CHCHD5 (Coiled-coil-helix-coiled-coil-helix domain-containing protein 5), Homo sapiens

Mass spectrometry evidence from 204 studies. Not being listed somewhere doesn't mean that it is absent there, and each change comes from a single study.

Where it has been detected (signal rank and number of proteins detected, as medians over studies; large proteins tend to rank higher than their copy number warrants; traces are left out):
- prostate cancer organoids [no. 1900 of 7100 (1 study)]
- A549-ACE2 cells (Homo sapiens with Severe acute respiratory syndrome coronavirus 2) [no. 1800 of 5400 (2 studies, 620 to 3000)]
- A549-ACE2 cells [no. 1900 of 5400 (2 studies, 1000 to 2700)]
- HL-60 cells [no. 1900 of 4600 (2 studies, 980 to 2800)]
- intestine [no. 1400 of 2200 (1 study)]
- Caki-1 cells [no. 1700 of 3400 (1 study)]
- MCF-7 cells [no. 2400 of 6400 (7 studies, 1700 to 4100)]
- lymphoma cell lines [no. 2900 of 9100 (1 study)]
- embryonic stem cells [no. 2400 of 6200 (2 studies, 2100 to 2800)]
- MCF7 and T47D cells [no. 2700 of 7400 (1 study)]
- ACHN cells [no. 1800 of 3400 (1 study)]
- HSMM-C3 cells [no. 2000 of 4100 (1 study)]
- NBL-S cells [no. 2000 of 3900 (1 study)]
- HPAF-II cells [no. 1700 of 2700 (1 study)]
- RH36 cells [no. 2100 of 4300 (1 study)]
- H460 cells [no. 1800 of 3000 (1 study)]
- breast tumor [no. 2300 of 4600 (1 study)]
- CD4+ T cells [no. 3000 of 7700 (2 studies, 1600 to 4500)]
- 1BR3-hTERT cells [no. 3000 of 7400 (1 study)]
- AsPC-1 cells [no. 2900 of 6700 (1 study)]
- SK-N-BE(2) cells [no. 2900 of 6800 (2 studies, 1700 to 4200)]
- induced pluripotent stem cells [no. 3200 of 7900 (4 studies, 2800 to 5600)]
- OCI-Ly1 cells [no. 3300 of 7900 (1 study)]
- colon [no. 2500 of 4800 (1 study)]
- OCI-AML2 cells [no. 2400 of 4400 (2 studies, 1700 to 3200)]
- PEO1 cells [no. 2900 of 6300 (1 study)]
- SIG-M5 cells [no. 2800 of 5800 (1 study)]
- MD55A3 cells [no. 3300 of 7700 (1 study)]
- low-grade serous ovarian carcinoma cell lines [no. 2800 of 5500 (1 study)]
- KARPAS-45 cells [no. 2200 of 3400 (1 study)]
- A549-ACE2 cells (Homo sapiens with Severe acute respiratory syndrome-related coronavirus) [no. 2900 of 5700 (1 study)]
- SUP-T1 cells [no. 2200 of 3100 (1 study)]
- CD4+ CAR-T cells [no. 2800 of 5100 (1 study)]
- HEK293T cells [no. 3000 of 5800 (12 studies, middle half 2200 to 3100)]
- HK-2 cells [no. 2700 of 4600 (2 studies, 2500 to 2800)]
- OV231 cells [no. 3300 of 7200 (1 study)]
- MV4-11 cells [no. 3200 of 6700 (4 studies, 1300 to 5100)]
- DLD-1 cells [no. 2400 of 3800 (3 studies, 2000 to 4500)]
- K562 cells [no. 3000 of 5700 (10 studies, middle half 2000 to 4000)]
- DKFZ-BT66 cells [no. 3000 of 5700 (1 study)]
- acute myeloid leukemia cells [no. 2600 of 4300 (1 study)]
- Panc-1 cells [no. 3300 of 6600 (4 studies, 1400 to 4400)]
- mobilized peripheral blood CD34+ cells [no. 3700 of 8300 (1 study)]
- Huh7 xenograft tumor (Homo sapiens with Mus musculus) [no. 2700 of 4400 (1 study)]
- skin organoid epidermis [no. 3500 of 7100 (1 study)]
- colon organoids [no. 3400 of 6800 (1 study)]
- 22Rv1 cells [no. 2700 of 4300 (2 studies, 2100 to 3300)]
- ovarian tumor [no. 3600 of 7300 (1 study)]
- A375 cells [no. 3400 of 6800 (3 studies, 2000 to 4400)]
- SK-N-BE(2)-C cells [no. 2900 of 4700 (1 study)]
- QBI-293 cells [no. 3500 of 7000 (1 study)]
- melanoma cells [no. 3700 of 7400 (1 study)]
- leukemic stem/progenitor cells [no. 3800 of 7800 (1 study)]
- SNU-C5 cells (Homo sapiens with Escherichia coli) [no. 4100 of 9100 (1 study)]
- SUM159PT cells [no. 3500 of 6400 (1 study)]
- OCI-AML3 cells [no. 3100 of 5200 (2 studies, 2600 to 3600)]
- RC-K8 cells [no. 3900 of 7800 (1 study)]
- NCI-H2030 cells [no. 3400 of 6200 (1 study)]
- U2OS cells [no. 3600 of 6600 (5 studies, 2100 to 5200)]
- SNU-C5 cells [no. 3900 of 8000 (1 study)]
- OCI-AML5 cells [no. 3400 of 5900 (1 study)]
- renal proximal tubular epithelial cells [no. 3600 of 6400 (1 study)]
- hepatocytes [no. 3000 of 4500 (1 study)]
- renal proximal tubular epithelial cells (Homo sapiens with BK polyomavirus) [no. 3600 of 6400 (1 study)]
- MM.1S cells [no. 3800 of 7000 (3 studies, 3600 to 5800)]
- OV81.2 cells [no. 3800 of 7200 (1 study)]
- RPMI-8226 cells [no. 3500 of 6200 (2 studies, 3100 to 4000)]
- fibroblasts [no. 3900 of 7600 (1 study)]
- SH-SY5Y cells [no. 3800 of 7000 (5 studies, 2000 to 4900)]
- HT-1080 cells [no. 4100 of 8200 (3 studies, 2100 to 4500)]
- kidney tubulointerstitium [no. 3800 of 6800 (1 study)]
- MOLM-13 cells [no. 3700 of 6600 (2 studies, 870 to 6600)]
- A549 cells (Homo sapiens with Human adenovirus C serotype 5) [no. 3400 of 5600 (1 study)]
- T24 cells [no. 4000 of 7700 (2 studies, 3800 to 4300)]
- iPSC-derived macrophages [no. 4400 of 9100 (1 study)]
- HAP1 cells [no. 4000 of 7600 (3 studies, 3200 to 5700)]
- TEX cells [no. 3800 of 6800 (1 study)]
- monocyte-derived macrophages [no. 3500 of 5800 (3 studies, 3100 to 3600)]
- Ewing sarcoma cells [no. 4000 of 7300 (1 study)]
- A549 cells [no. 4000 of 7300 (9 studies, middle half 3600 to 4400)]
- T2 cells [no. 3200 of 4700 (1 study)]
- HEK293 cells [no. 4100 of 7400 (10 studies, middle half 3400 to 4700)]
- A2780 cells [no. 4100 of 7300 (1 study)]
- neural progenitor cells [no. 4100 of 7500 (2 studies, 3900 to 4400)]
- N/TERT-1 keratinocytes [no. 4000 of 6900 (1 study)]
- Hep3B2.1-7 cells [no. 3900 of 6600 (1 study)]
- HEL92.1.7 cells [no. 3700 of 5800 (1 study)]
- Mono-Mac-6 cells [no. 3800 of 6000 (1 study)]
- cancer cell lines [no. 4200 of 7300 (1 study)]
- BT-474 cells [no. 4400 of 8000 (2 studies, 3000 to 5800)]
- D283 Med cells [no. 4900 of 9600 (1 study)]
- U937 cells [no. 4200 of 7300 (1 study)]
- A549 cells (Homo sapiens with Simian adenovirus Y25 with Severe acute respiratory syndrome coronavirus 2) [no. 4000 of 6400 (1 study)]
- lentoid bodies [no. 4700 of 8700 (1 study)]
- HCT116 cells [no. 4600 of 8300 (5 studies, 2600 to 6500)]
- DKFZ-BT40 cells [no. 3800 of 5600 (1 study)]
- A-498 cells [no. 4400 of 7400 (1 study)]
- SK-MEL-2 cells [no. 4100 of 6600 (1 study)]
- LS180 cells [no. 5300 of 11000 (1 study)]
- RD cells [no. 4500 of 7700 (2 studies, 3300 to 5800)]
- MEG-01 cells [no. 4500 of 7400 (1 study)]
- MFM223 and MDA-MB-231 cells [no. 4400 of 6900 (1 study)]
- LP-1 cells [no. 4800 of 8100 (1 study)]
- cervical squamous cell carcinoma cells [no. 4200 of 6300 (1 study)]
- kidney cortex [no. 4200 of 6200 (1 study)]
- colorectal cancer organoids [no. 4300 of 6200 (3 studies, 1700 to 4300)]
- Huh7 cells [no. 4700 of 7400 (3 studies, 4200 to 5600)]
- MCF10A cells [no. 4900 of 7800 (2 studies, 3700 to 6000)]
- CD8+ CAR-T cells [no. 4400 of 6400 (1 study)]
- HMC3 cells [no. 5000 of 8200 (1 study)]
- OVCAR-8 cells [no. 4500 of 6600 (1 study)]
- Ramos cells [no. 4500 of 6600 (1 study)]
- HepG2 cells [no. 5100 of 8200 (7 studies, 2100 to 5800)]
- A549 cells (Homo sapiens with Influenza A virus) [no. 5200 of 8600 (1 study)]
- Flp-In 293 cells [no. 4900 of 7700 (1 study)]
- SW480 cells [no. 5400 of 8800 (2 studies, 5300 to 5400)]
- U-87 MG cells [no. 4900 of 7400 (1 study)]
- HEK293 Flp-In cells [no. 5300 of 8400 (1 study)]
- induced neurons [no. 5500 of 8700 (2 studies, 4300 to 6600)]
- iPSC-derived neural cells [no. 5300 of 8300 (1 study)]
- colorectal tumor [no. 5900 of 10000 (1 study)]
- OPM-2 cells [no. 5400 of 8100 (1 study)]
- iPSC-derived neuronal cells [no. 5300 of 7600 (1 study)]
- KBM-7 cells [no. 5300 of 7500 (1 study)]
- SK-MEL-147 cells [no. 5500 of 8000 (1 study)]
- MDA-MB-468 cells [no. 6500 of 11000 (1 study)]
- PC-3 cells [no. 5900 of 9000 (1 study)]
- endothelial colony forming cells [no. 5700 of 8300 (1 study)]
- HaCaT cells [no. 5800 of 8400 (1 study)]
- NALM-6 cells [no. 5700 of 8100 (1 study)]
- head and neck squamous cell carcinoma tumor [no. 6100 of 9200 (1 study)]
- 1321N1 cells [no. 7200 of 11000 (1 study)]

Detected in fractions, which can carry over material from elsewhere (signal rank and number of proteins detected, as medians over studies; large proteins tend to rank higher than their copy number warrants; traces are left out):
- HEK293T cells, mitochondria [no. 520 of 2800 (1 study)]
- HEK293 cells, mitochondria [no. 750 of 2900 (3 studies, 430 to 2000)]

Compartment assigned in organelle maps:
- mitochondrion [Flp-In 293 cells, U2OS cells, A549 cells]

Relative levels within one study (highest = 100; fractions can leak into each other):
- LCC2 cells 100, MCF7 cells 77, HCC1954 cells 38, BT-549 cells 35, down to SK-BR-3 cells 24
- MCF7 cells 100, HCC1419 cells 72, T47D cells 72, HCC1143 cells 66, down to CAL-51 cells 42
- SIG-M5 cells 100, OCI-AML2 cells 76, MV4-11 cells 68, OCI-AML5 cells 65, down to HL-60 cells 21
- SH-4 cells 100, G-361 cells 83, SK-MEL-1 cells 62, SK-MEL-3 cells 61, down to RPMI-7951 cells 40
- KARPAS-45 cells 100, Kasumi-10 cells 95, KOPN-8 cells 93, COG-LL-356h cells 91, down to RPMI-8402 cells 11
- AsPC-1 cells 100, Panc 10.05 cells 28, MIA PaCa-2 cells 28, PANC-1 cells 24, down to HPAC cells 14

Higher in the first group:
- human A375 melanoma cells | vemurafenib (24 h) vs untreated | 1.6x (n=3)
- human A673 Ewing sarcoma cells | 3D culture vs 2D adherent culture, control shGFP cells | 1.3x (n=3)
- human ASC/TERT1 adipose-derived mesenchymal stem cells carrying a control shRNA vector | osteogenic induction for 14 days vs growth medium (day 0), control shRNA cells | 1.8x (n=3)
- primary B cells isolated from human peripheral blood and cultured | EBV infection (2 days) vs uninfected | 2.7x (n=3)
- primary B cells isolated from human peripheral blood and cultured | EBV infection (4 days) vs uninfected | 5x (n=3)
- primary B cells isolated from human peripheral blood and cultured | EBV infection (7 days) vs uninfected | 4.8x (n=3)
- primary B cells isolated from human peripheral blood and cultured | EBV infection (14 days) vs uninfected | 4.1x (n=3)
- primary B cells isolated from human peripheral blood and cultured | EBV infection (28 days) vs uninfected | 4.3x (n=3)
- surgically resected breast tissue from patients with triple-negative breast cancer | triple-negative breast tumor vs matched adjacent non-tumor tissue | 1.6x (n=9)
- human cerebral organoids derived from stem cells | day 25 vs day 0 of differentiation | 1.6x (n=4)
- human GSC456 glioblastoma stem cells | YRDC knockdown vs control knockdown, both in high threonine medium | 1.4x (n=4)
- human HCC827 lung adenocarcinoma cells | gefitinib-resistant HCC827/GR vs parental HCC827 | 2.1x (n=3)
- human HEK293 cells | CC-885 (1 µM, 24 h) vs DMSO | 1.3x (n=3)
- human HEK293T cells | cysteine-free medium vs complete medium (24 h) | 1.5x (n=4)
- human HFFF-TERT fibroblasts | MG132 (from 2 h after infection) vs no MG132, in vaccinia virus infection at 12 h | 1.5x (n=3)
- human induced pluripotent stem cells 201B7 vs human dermal fibroblasts HDF1388 in culture | iPSC 201B7 vs parental dermal fibroblasts | 3.2x (n=3)
- human PaTu-8902 pancreatic cancer cells | 500 nM brequinar (7 days) vs DMSO | 1.4x (n=3)
- human RD embryonal rhabdomyosarcoma cells | STAU1 knockdown vs control | 2.2x (n=3)

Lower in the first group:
- human 22Rv1 prostate cancer cells | PeS-9 (4 µM, 48 h) vs DMSO vehicle | 2.8x (n=3)
- human cultured cells | cysteine vs untreated | 2x (n=3)
- human neural stem cells differentiated in culture for 14 days vs human neural stem cells in culture | 14 days of differentiation (PBS) vs undifferentiated | 1.9x (n=3)
- human HCT116 cells with auxin-inducible degron-tagged UPF1 | auxin-induced UPF1 depletion (24 h) vs DMSO | 1.6x (n=4)
- human HEK293 cells | COX6B1 knockout vs wild type | 1.6x (n=3)
- human HEK293T cells | chronic heat stress 39 °C for 1 day vs 37 °C, wild type | 1.6x (n=3)
- human HEK293T cells | chronic heat stress 39 °C for 4 days vs 37 °C, wild type | 1.6x (n=3)
- human HEK293T cells | 10-fold excess cysteine vs complete medium (24 h) | 2.8x (n=4)
- human HEK293T cells | MG132 vs DMSO in complete medium | 2x (n=4)
- human HEK293T cells | MLN4924 vs DMSO in complete medium | 2.2x (n=4)
- human HEK293T cells | MG132 vs DMSO in cysteine-free medium | 2.1x (n=4)
- human HEK293T cells | MLN4924 vs DMSO in cysteine-free medium | 1.5x (n=4)
- human HT-1080 fibrosarcoma cells | elesclomol with CuCl2 vs vehicle (DMSO) | 2.2x (n=3)
- induced hepatocytes differentiated from human iPSCs in culture vs human induced pluripotent stem cells | induced hepatocytes vs iPSCs, both control | 2.5x (n=5)
- human hiPSC-derived Ngn2-induced neurons vs human hiPSCs | Ngn2-induced neurons (18 days) vs hiPSCs | 4.7x (n=2)
- human iPSC-derived cells carrying doxycycline-inducible NGN2, cultured feeder-free | day 7 of neuronal induction vs undifferentiated iPSCs | 2.3x (n=3)
- human iPSC-derived cells carrying doxycycline-inducible NGN2, cultured feeder-free | day 14 of neuronal induction vs undifferentiated iPSCs | 2.4x (n=3)
- human Ff-I01 iPSCs differentiated into hepatocyte-like cells in 2D culture | day 11 of differentiation vs day 0 iPSCs | 1.5x (n=3)
- human Ff-I01 iPSCs differentiated into hepatocyte-like cells in 2D culture | day 13 of differentiation vs day 0 iPSCs | 1.4x (n=3)
- human Ff-I01 iPSCs differentiated into hepatocyte-like cells in 2D culture | day 21 of differentiation vs day 0 iPSCs | 2.3x (n=3)
- human K562 cells | 10-fold excess cysteine vs complete medium (24 h) | 1.7x (n=4)
- human LNCaP cells | compound T (48 h) vs DMSO | 1.8x (n=3)
- early-stage non-small cell lung cancer tumours | large cell neuroendocrine carcinoma vs adenocarcinoma | 1.6x (n=10)
- human MM.1S multiple myeloma cells | E14 (1 µM, 18 h) vs DMSO | 1.5x (n=4)
- human ReNcell neural stem cells differentiated into neurons | day 18 vs day 0 of neuronal induction, 2D culture | 1.8x (n=2)
- human ReNcell neural stem cells differentiated into neurons | day 8 vs day 0 of neuronal induction, 3D culture | 2.1x (n=2)
- human ReNcell neural stem cells differentiated into neurons | day 18 vs day 0 of neuronal induction, 3D culture | 2.1x (n=2)
- human RPE1 cells arrested in G1 with palbociclib | palbociclib alone (enlarged) vs palbociclib plus Torin1 for 6 days | 2.2x (n=3)
- human THP-1 cells | Semliki Forest virus infection vs mock | quantified only in mock (n=4)
- human U1 promonocytic cells latently infected with HIV-1 | DON vs untreated | 1.4x (n=3)
- human U1 promonocytic cells latently infected with HIV-1 | DON plus prostratin vs untreated | 1.7x (n=3)
- human U251 glioblastoma cells under continuous temozolomide treatment | temozolomide for 6 days vs untreated | 4.2x (n=5)
- human U2OS cells | EL133 vs DMSO | 2.1x (n=4)
- human U2OS cells | Bardoxolone vs DMSO | 2.7x (n=4)
- human U937 promonocytic cells | DON vs untreated | 1.5x (n=3)
- human U937 promonocytic cells | DON plus prostratin vs untreated | 1.6x (n=3)
- human VL-17A cells (HepG2 derivative overexpressing alcohol dehydrogenase and CYP2E1) | 100 mM ethanol for 48 h vs untreated | 1.5x (n=5)

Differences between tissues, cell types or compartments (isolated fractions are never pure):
- Homo sapiens CD4+ T cells | membrane/organelle fraction vs cytosol, resting cells | 3.5x higher (n=3)
- Homo sapiens | hiPS cells vs HEK293 cells, both carrying inducible KRAB-dCas9 | 6.4x lower (n=3)